## Testis cDNA clone: QtsA-11352, similar to human syndecan binding protein (syntenin) (SDCBP) (SDCBP) in Macaca fascicularis [A0A7N9CSE0]

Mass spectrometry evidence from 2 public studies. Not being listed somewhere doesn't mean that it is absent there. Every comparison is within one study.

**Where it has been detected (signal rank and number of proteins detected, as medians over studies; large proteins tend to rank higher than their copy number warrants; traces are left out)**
spinal cord; rank 1800 of 5200 (1 study)
cerebral cortex; rank 2400 of 5300 (1 study)

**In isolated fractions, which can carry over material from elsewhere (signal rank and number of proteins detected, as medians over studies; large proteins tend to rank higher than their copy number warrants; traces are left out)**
cerebral cortex, synaptosomes; rank 1200 of 7900 (1 study)